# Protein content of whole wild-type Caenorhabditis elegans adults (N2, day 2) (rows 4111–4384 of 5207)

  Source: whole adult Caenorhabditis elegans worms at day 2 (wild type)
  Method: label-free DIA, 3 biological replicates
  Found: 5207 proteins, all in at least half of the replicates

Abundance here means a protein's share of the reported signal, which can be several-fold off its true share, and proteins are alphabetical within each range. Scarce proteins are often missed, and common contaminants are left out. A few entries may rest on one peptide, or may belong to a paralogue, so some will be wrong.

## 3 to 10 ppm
gene,accession,protein
acox-1.6,Q93839,Acyl-coenzyme A oxidase
acp-7,Q9GUF1,ACid Phosphatase family
agns-1,Q18986,BTB domain-containing protein
air-2,O01427,Aurora/IPL1-related protein kinase 2
algn-1,Q22797,Chitobiosyldiphosphodolichol beta-mannosyltransferase
algn-9,P54002,"Alpha-1,2-mannosyltransferase algn-9"
ani-3,Q9XWN6,Anillin-like protein 3
arr-1,P51485,Beta-arrestin arr-1
atg-5,Q3V5I7,Autophagy-related protein 5
attf-6,Q9XW25,AT hook Transcription Factor family
B0001.2,Q17411,Uncharacterized protein
B0205.10,O61747,Uncharacterized protein
B0303.7,P34258,Uncharacterized protein B0303.7
B0334.5,Q17477,Phytoene synthase
baf-1,Q03565,Barrier-to-autointegration factor 1
bcmo-2,Q9TXT9,"Beta,beta-carotene 9',10'-oxygenase"
bir-1,G5EFA2,Chromosomal passenger complex protein bir-1
brc-2,G5EG86,DNA repair protein brc-2
C01B10.9,Q17540,Bis(5'-adenosyl)-triphosphatase
C01H6.8,A5JYT3,"Sensitive to high expression protein 9, mitochondrial"
C02D5.2,P34276,GILT-like protein C02D5.2
C03A3.2,Q17598,Transmembrane protein 104 homolog
C04G6.4,Q17636,Protein TIC
C08E8.4,G5EFJ3,NADAR domain-containing protein
C09E9.1,Q93196,Uncharacterized protein C09E9.1
C14B1.3,Q17962,F-box domain-containing protein
C15C6.3,Q9XVT2,YTH domain-containing protein
C17H12.8,O45078,CUB-like domain-containing protein
C26B9.3,Q18200,Uncharacterized protein
C30F12.2,Q95YE1,ATPase N2B
C34H4.2,O45143,CUB_2 domain-containing protein
C35A5.3,Q18472,Major facilitator superfamily (MFS) profile domain-containing protein
C39B5.6,Q9N5X5,"Glutamyl-tRNA(Gln) amidotransferase subunit B, mitochondrial"
C45B2.6,Q95YD2,phospholipase A2
C45G9.9/C45G9.4,Q09507,Uncharacterized protein C45G9.9
C56G2.3,Q09287,Uncharacterized protein C56G2.3
capg-2,Q20818,CAP-G condensin subunit
ccdc-12,Q95XJ1,Coiled-coil domain-containing protein 12
ccz-1,Q9XVL8,Vacuolar fusion protein CCZ1 homolog
cdc-25.1,O44552,M-phase inducer phosphatase cdc-25.1
cdf-1,Q95QW4,Cation diffusion facilitator family protein 1
cdk-5/cdk-1/cdk-9/…,G5ECH7,Cyclin-dependent-like kinase 5
cec-1,P34618,Chromo domain-containing protein cec-1
ced-1,Q9XWD6,Cell death abnormality protein 1
ced-7,P34358,ABC transporter ced-7
CELE_F10D2.10,O16919,Hydrolase_4 domain-containing protein
CELE_F10G7.10,A0A5S9MML0,E3 ubiquitin-protein ligase
CELE_F10G8.9,Q6A1T5,beta-ketoacyl-[acyl-carrier-protein] synthase I
CELE_F13D11.4,Q19391,NAD-dependent epimerase/dehydratase domain-containing protein
CELE_F17H10.1,G5ECN2,GPI inositol-deacylase
CELE_F21A3.3,O17829,EGF-like domain-containing protein
CELE_F21D5.6,Q19684,Ribonuclease H2 subunit B wHTH domain-containing protein
CELE_F25B4.7,P91270,ADP/ATP translocase
CELE_F25H8.2,Q19788,H/ACA ribonucleoprotein complex non-core subunit NAF1
CELE_F26F4.2,Q19823,PDZ domain-containing protein
CELE_F34D10.4,Q19994,C2H2-type domain-containing protein
CELE_F35C11.5,Q20022,Phospholipase A2
CELE_F42A6.6,K8ERU5,Hikeshi-like domain-containing protein
CELE_F48F5.6,Q7YX14,Uncharacterized protein
CELE_F49E8.7,H2KZY3,BACK domain-containing protein
CELE_F54H12.7,Q3HKD2,ADP-ribosylation factor-like protein 6-interacting protein 4
CELE_F56A8.5,O45576,F-box domain-containing protein
CELE_H41C03.3,O76634,Uncharacterized protein
CELE_JC8.7,O62291,"Zinc finger, CCHC-type"
CELE_K02F3.9,Q21151,DUF148 domain-containing protein
CELE_K02F6.7,O16628,Tudor domain-containing protein
CELE_K03B8.6,Q21182,Uncharacterized protein
CELE_K08C9.2,Q9XUT6,DUF1176 domain-containing protein
CELE_M01G12.9,O62317,Decapping nuclease
CELE_M18.3,Q21555,Asparagine synthetase domain-containing protein
CELE_R03E9.2,Q21662,Glycosyl hydrolase family 63 C-terminal domain-containing protein
CELE_R07E5.15,O62342,Major sperm protein
CELE_R08F11.4,O01889,Methyltransferase domain-containing protein
CELE_R11H6.2,O45719,Serine incorporator
CELE_R144.13,Q304F0,Coenzyme Q-binding protein COQ10 START domain-containing protein
CELE_T04A11.2,G5ECB5,Phenazine biosynthesis-like domain-containing protein
CELE_T04C9.1,H2KZV6,Rho GTPase-activating protein 26
CELE_T05A12.3,Q9GYK8,Protein SPT2 homolog
CELE_T07E3.3,Q22312,DSBA-like thioredoxin domain-containing protein
CELE_T08B6.4,O44527,Endo/exonuclease/phosphatase domain-containing protein
CELE_T12D8.5,O45783,Secreted protein
CELE_T15B12.1,G4SJU0,Calponin-homology (CH) domain-containing protein
CELE_T18D3.1,Q22540,WD repeat-containing protein 89
CELE_T20D4.10,Q2L6V7,T20D4.11-like domain-containing protein
CELE_T23B5.3,G5EET7,C3H1-type domain-containing protein
CELE_T23G11.1,Q9XVI1,Transmembrane protein
CELE_T24B8.4,Q22715,WH2 domain-containing protein
CELE_T28C6.8,Q9XVW9,Membrane protein BRI3
CELE_VC5.2,Q9TYU4,Laminin EGF-like domain-containing protein
CELE_VM106R.1,A0PD34,BTB domain-containing protein
CELE_W02D7.4,O17525,aralkylamine N-acetyltransferase
CELE_W03D8.8,O45003,BAAT/acyl-CoA thioester hydrolase protein
CELE_W06B4.2,Q23195,N-acetyl-D-glucosamine kinase
CELE_W09G3.7,G5EEZ1,Williams-Beuren syndrome chromosomal region 16 protein
CELE_Y106G6H.14,Q9U2Z5,Osteoclast-stimulating factor 1
CELE_Y110A7A.15,H2KZ41,Similarity
CELE_Y14H12B.2,Q9TYP8,SPK domain-containing protein
CELE_Y32B12B.2,Q9XX35,F-box domain-containing protein
CELE_Y37E11AL.3,H2KZH7,Retrotransposon gag protein
CELE_Y37H2A.1,Q9U2N7,Deoxyribonuclease TATDN2
CELE_Y39E4B.10,A0A679L8N0,NR LBD domain-containing protein
CELE_Y41C4A.9,Q9U2I4,Digestive organ expansion factor homolog
CELE_Y47A7.2,Q9BKR3,Venom polypeptide
CELE_Y50D4B.1,A0A0K3ARN9,PB1 domain-containing protein
CELE_Y51F10.3,Q8WTJ9,EGF-like domain-containing protein
CELE_Y51F10.7,Q8TA47,MD-2-related lipid-recognition domain-containing protein
CELE_Y53G8AR.8,Q9N3G1,ATP synthase subunit s-like protein
CELE_Y54G9A.9,Q8I4C6,HIG1 domain-containing protein
CELE_Y62E10A.20,Q2HQK3,Tim44-like domain-containing protein
CELE_Y65B4BM.3,H1ZUX7,Domain of unknown function DB domain-containing protein
CELE_Y69H2.3,A0A4V0IMV3,Follistatin-like domain-containing protein
CELE_Y71H2AM.3,Q2AAC0,E3 ubiquitin-protein ligase E3D
CELE_ZC8.6,Q23083,Phosphatidylinositol 4-kinase type 2
CELE_ZK418.5,Q23483,BOS complex subunit TMEM147
CELE_ZK632.14,Q7YWL9,DNA/RNA-binding protein Alba-like domain-containing protein
CELE_ZK899.2,Q23660,Acyltransferase 3 domain-containing protein
CELE_ZK973.11,Q9N4L6,Thioredoxin domain-containing protein
cest-10,Q18573,Carboxylesterase type B domain-containing protein
cex-1,Q10131,Calexcitin-1
cgt-3,Q21054,Ceramide glucosyltransferase 3
chs-1,G5ECD6,Chitin synthase chs-1
cids-2,A5Z2V1,CID domain-containing protein
cku-80,Q21829,ATP-dependent DNA helicase II subunit 2
clc-6,O45669,Clc-like protein
clec-190,Q9NAP0,C-type LECtin
clec-218,Q4W528,C-type lectin domain-containing protein
clec-85,Q95XX2,C-type lectin domain-containing protein
cnc-8,Q9XVW3,CaeNaCin (Caenorhabditis bacteriocin)
col-139,Q20282,Nematode cuticle collagen N-terminal domain-containing protein
col-39,Q09455,Cuticle collagen 39
cox-18,Q9N356,Cytochrome OXidase assembly protein
crn-4,Q10905,3'-5' exonuclease crn-4
csk-1,G5ECJ6,Tyrosine-protein kinase csk-1
cul-4,Q17392,Cullin-4
cul-5,Q23639,Cullin-5
cyk-4,Q9XUS9,Rac GTPase-activating protein 1
dhs-4,O18030,Short-chain dehydrogenase/reductase 3
dod-24,Q9XUH3,CUB-like domain-containing protein
dpy-28,Q9U2M1,Condensin complex subunit 1
drap-1,Q20237,Transcription factor CBF/NF-Y/archaeal histone domain-containing protein
drh-1,G5EDI8,Dicer-related helicase
dxbp-1,Q9XWF2,DNA/RNA-binding protein Kin17 WH-like domain-containing protein
eat-16,O17589,Regulator of G-protein signaling 7
eat-17,S6F527,Rab GTPase-activating protein eat-17
EEED8.3,Q09294,Uncharacterized protein EEED8.3
elo-2,Q9XVQ9,Long chain fatty acid elongase 2
emb-27,G5EG38,Cell division cycle protein 16 homolog
emc-6,Q7KPW6,ER membrane protein complex subunit 6
enu-3.2,Q18507,ENhancer of Uncoordination
exoc-8,Q95Q35,Exocyst component Exo84 C-terminal domain-containing protein
F35C8.5,Q20027,Cholesterol 25-hydroxylase-like protein
F36D4.5,H2KZK4,Desumoylating isopeptidase 1 homolog
F44B9.5,P34426,Lipid droplet-regulating VLDL assembly factor AUP1 homolog
F54C8.1,P34439,Probable 3-hydroxyacyl-CoA dehydrogenase F54C8.1
F54C8.7,P34445,Uncharacterized protein F54C8.7
gck-4,A0A4V0IKG6,Protein kinase domain-containing protein
gex-3,P55163,Membrane-associated protein gex-3
gid-1,Q9XWK4,B30.2/SPRY domain-containing protein
gldi-5,Q17966,Chondroitin proteoglycan 4 domain-containing protein
glna-2,Q19013,Putative glutaminase 2
gpx-1/gpx-2,O02621,Glutathione peroxidase 1
gtf-2e2,G5EG47,Transcription initiation factor IIE subunit beta
hda-10,Q9U266,Histone deacetylase domain-containing protein
hgap-1,V6CLC2,Rap-GAP domain-containing protein
him-17,Q22360,High Incidence of Males (Increased X chromosome loss)
hmgr-1,Q19207,3-hydroxy-3-methylglutaryl coenzyme A reductase
hmr-1,Q967F4,Cadherin-related hmr-1
hpo-12,A3QMB9,Mitochondrial thiamine pyrophosphate carrier
hrg-14,H9G2Z4,MFS domain-containing protein
iars-2,E2JL04,isoleucine--tRNA ligase
imp-3,A0A0K3AUD2,IntraMembrane Protease (IMPAS) family
irg-3,P91316,Infection Response protein
lact-2,Q09621,Beta-lactamase domain-containing protein 2
lact-9,O62481,Beta-lactamase-related domain-containing protein
let-526,J7SA49,ARID domain-containing protein
lex-1,P54816,Tat-binding homolog 7
lgg-2,Q23536,Protein lgg-2
lid-1,O02218,Abhydrolase domain-containing protein lid-1
lin-35,G5EDT1,Retinoblastoma-like protein homolog lin-35
lin-37,Q23482,Uncharacterized protein
lipl-7,O17766,Lipase
lmtr-3,Q8WQG5,Late endosomal/lysosomal adaptor and MAPK and MTOR activator 5
lpr-3,G5EEA2,LiPocalin-Related protein
lsy-13,A3QMD7,ING family member lsy-13
mau-8,Q9U1X7,Phosducin thioredoxin-like domain-containing protein
mbd-2,G5ECR1,Methyl-CpG binding protein 2/3 C-terminal domain-containing protein
mbk-2,Q9XTF3,Dual specificity tyrosine-phosphorylation-regulated kinase mbk-2
mcm-3ap,Q19643,PCI domain-containing protein
mesp-1,Q18282,MEiotic SPindle
met-2,P34544,Histone-lysine N-methyltransferase met-2
micu-1,Q95PZ2,"Calcium uptake protein 1 homolog, mitochondrial"
mig-14,Q7YWX7,Protein wntless homolog
mob-2,G5ECT9,Mps one binder kinase activator-like 2
moc-3,O44510,Adenylyltransferase and sulfurtransferase MOCS3
mrt-2,G5EC44,Cell cycle checkpoint protein RAD1 homolog mrt-2
mtp-18,Q8T3C8,Mitochondrial fission process protein 1
mtrf-1L,O44568,"Probable peptide chain release factor 1, mitochondrial"
nas-20,Q22396,Zinc metalloproteinase nas-20
nasp-1,Q17886,Protein NASP homolog 1
nduo-5,P24896,NADH-ubiquinone oxidoreductase chain 5
ndx-6,Q09297,Putative nudix hydrolase 6
nep-1,Q18673,Neprilysin-1
nol-9,Q9U3B6,Polynucleotide 5'-hydroxyl-kinase nol-9
nrde-3,Q21691,Nuclear RNAi defective-3 protein
nssp-7,Q9XVE8,Activin_recp domain-containing protein
nsun-4,Q95XR2,5-cytosine rRNA methyltransferase nsun-4
num-1,Q9XTY6,Numb-related protein 1
orc-5,Q23249,Origin recognition complex subunit 5 C-terminal domain-containing protein
pcs-1,A5JYS0,Glutathione gamma-glutamylcysteinyltransferase
perm-5,Q18867,PERMeable eggshell
pigt-1,Q19518,"Phosphatidylinositol glycan, class T"
pitr-1,Q18697,Phosphate transporter
plag-15,Q21515,PhosphoLipase A2 Group
pnk-4,Q18580,4'-phosphopantetheine phosphatase
pole-4,Q9NAC5,Transcription factor CBF/NF-Y/archaeal histone domain-containing protein
popl-5,G5EF59,Ribonuclease P/MRP protein subunit POP5
ptr-2,P91129,SSD domain-containing protein
ptrn-1,U4PAZ9,Patronin (microtubule-binding protein) homolog
pxl-1,Q09476,Paxillin homolog 1
pxn-2,G5EG78,Peroxidasin homolog pxn-2
rabn-5,Q19088,FYVE-type domain-containing protein
rad-51,Q95Q25,DNA repair protein RAD51 homolog
rbc-2,Q9BL05,WD_REPEATS_REGION domain-containing protein
rbpl-1,O62235,E3 ubiquitin-protein ligase RBBP6
rle-1,O45962,Regulation of longevity by E3 ubiquitin-protein ligase
rnf-113,O17917,Probable E3 ubiquitin-protein ligase rnf113
rnst-2,O61887,Ribonuclease T2 protein rnst-2
rpoa-12,O17587,DNA-directed RNA polymerase subunit
rpom-1,A5PEY3,DNA-directed RNA polymerase
rsr-1,O62185,PWI domain-containing protein
sap-140,Q95YF1,U2 snRNP-associated SURP motif-containing protein
sbsp-1,O18003,SMB domain-containing protein
scl-2,Q20603,SCP domain-containing protein
sde-2,G5EC45,Replication stress response regulator SDE2
sec-3,Q20678,Exocyst complex component 1
sec-5,Q22706,Exocyst complex component 2
sec-8,Q9XWS2,Exocyst complex component 4
sek-3,Q8MPS3,mitogen-activated protein kinase kinase
sft-1,Q9N5N8,SURF1-like protein
sgn-1,Q19185,Sarcoglycan complex subunit protein
sid-3,Q10925,Tyrosine-protein kinase sid-3
slc-25a32,Q21084,Mitochondrial folate transporter/carrier
smg-4,Q8WQF3,UPF3 domain-containing protein
smg-9,Q9XWJ1,Nonsense-mediated mRNA decay factor SMG9
smgl-1,P90841,Neuroblastoma-amplified sequence
snu-23,P34670,Putative zinc finger matrin-type protein snu-23
spd-2,P91870,Spindle-defective protein 2
ssp-31,Q9XXL3,Sperm-specific class P protein 31
strd-1,G5ECN5,STE20-related kinase adapter protein strd-1
tbc-7,H2KZ54,Rab-GAP TBC domain-containing protein
tbp-1,P32085,TATA-box-binding protein
tftc-1,U4PBT1,GTF3C1 extended winged-helix domain-containing protein
tif-1A,P48322,RNA polymerase I-specific transcription initiation factor tif-1A
tlf-1,B2D6P4,TATA box-binding protein-like 1
tmem-208,Q21737,Transmembrane protein 208
tmyb-1,Q95QX5,TOM1-like protein 2
tofu-1,O17608,Schlafen-like protein 1
tth-1,O17389,Thymosin beta
ulp-3,Q86FN3,Ubiquitin-like protease family profile domain-containing protein
unc-50,Q10045,Protein unc-50
unc-68,A0A2C9C3E8,Ryanodine receptor
vps-15,Q23669,non-specific serine/threonine protein kinase
wapl-1,H2L0H5,Wings apart-like protein homolog 1
xpb-1,Q95PZ4,General transcription and DNA repair factor IIH helicase/translocase subunit XPB
Y106G6E.4,Q9XWE6,Probable 5-formyltetrahydrofolate cyclo-ligase
Y110A7A.11,Q9N598,Vesicle transport protein USE1
Y17G7B.18,Q9U2R0,Probable RNA methyltransferase Y17G7B.18
Y67D2.5,Q9BKR0,N-acetyltransferase 9-like protein
yif-1,Q2PJ77,Protein YIF1
yju-2,Q20124,Splicing factor YJU2
zipt-2.4,P91348,Zinc transporter ZIP3
ZK632.11,P34656,Uncharacterized protein ZK632.11
ZK632.9,P34654,Uncharacterized protein ZK632.9
ZK856.11,Q23646,Probable RNA-binding protein EIF1AD